== Bos taurus Prosaposin (PSAP) ==

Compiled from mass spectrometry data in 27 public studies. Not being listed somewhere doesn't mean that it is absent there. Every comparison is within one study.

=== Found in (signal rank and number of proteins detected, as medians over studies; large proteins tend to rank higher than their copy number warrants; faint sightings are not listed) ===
* oocytes [#53 of 560 (1 study)]
* corpus luteum [#120 of 1700 (1 study)]
* vitreous humor [#100 of 1200 (1 study)]
* endometrial epithelial cells [#210 of 1700 (1 study)]
* kefir (microbial community with Bos taurus) [#110 of 390 (1 study)]
* blastocyst [#310 of 2200 (2 studies, 74 to 540)]
* milk [#180 of 410 (2 studies, 100 to 250)]
* rumen epithelium [#480 of 3000 (1 study)]
* granulosa cells [#620 of 4100 (1 study)]
* sour cream (microbial community with Bos taurus) [#200 of 400 (1 study)]
* rumen wall [#240 of 560 (1 study)]
* foodcrust [#160 of 230 (1 study)]
* milk (Bos mutus with Bos taurus) [#240 of 410 (1 study)]
* yogurt (microbial community with Bos taurus) [#310 of 580 (1 study)]
* cottage cheese (microbial community with Bos taurus) [#350 of 700 (1 study)]
* liver [#380 of 720 (1 study)]
* anterior pituitary [#880 of 3800 (1 study)]
* MDBK cells [#950 of 3100 (1 study)]
* cerebral cortex [#610 of 1200 (1 study)]
* Brie cheese (microbial community with Bos taurus) [#680 of 1400 (1 study)]
* MDBK cells (Bos taurus with Caprine alphaherpesvirus 1) [#1100 of 3100 (1 study)]
* kidney [#1400 of 5200 (1 study)]
* skeletal muscle [#620 of 940 (1 study)]
* 8-12 cell embryo [#850 of 1600 (1 study)]
* submandibular gland [#1200 of 3100 (1 study)]
* sperm [#1000 of 1600 (2 studies, 1000 to 1100)]
* 4-6 cell embryo [#1100 of 1600 (1 study)]
* cumulus cells [#1300 of 2100 (1 study)]
* testis [#2100 of 4400 (1 study)]
* myoblasts [#3300 of 4800 (1 study)]

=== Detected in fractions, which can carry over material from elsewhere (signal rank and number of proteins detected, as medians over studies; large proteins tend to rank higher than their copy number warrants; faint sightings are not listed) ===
* rod outer segments, membranes [#160 of 2900 (1 study)]
* milk, extracellular vesicles [#70 of 490 (1 study)]
* uterine fluid, extracellular vesicles [#380 of 2100 (1 study)]
* seminal plasma, extracellular vesicles [#420 of 1800 (1 study)]

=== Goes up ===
* corpus luteum of German Fleckvieh dairy cows; estrous cycle day 8-12 vs day 5-7: 1.8-fold (n=8)
* corpus luteum of German Fleckvieh dairy cows; estrous cycle day >18 vs day 13-17 (regression): 2.4-fold (n=8)

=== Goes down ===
* small extracellular vesicles isolated by ultracentrifugation from foetal bovine serum; heat inactivation after EV depletion vs no heat inactivation: 3.4-fold (n=3)
* small extracellular vesicles isolated by ultracentrifugation from foetal bovine serum; heat inactivation after EV depletion vs heat inactivation before EV depletion: 4.2-fold (n=3)